B3KTT0 cDNA FLJ38675 fis, clone IMR322000243, highly similar to Nucleoporin Nup43, Homo sapiens

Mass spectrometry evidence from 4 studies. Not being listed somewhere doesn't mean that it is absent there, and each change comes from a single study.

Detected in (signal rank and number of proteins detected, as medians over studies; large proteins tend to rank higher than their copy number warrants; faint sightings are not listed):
- hTERT-BJ-5ta fibroblasts — #1500 of 2300 (1 study)
- AML cells — #2700 of 5700 (1 study)
- T2 cells — #2800 of 4700 (1 study)
- T24 cells — #3900 of 5700 (1 study)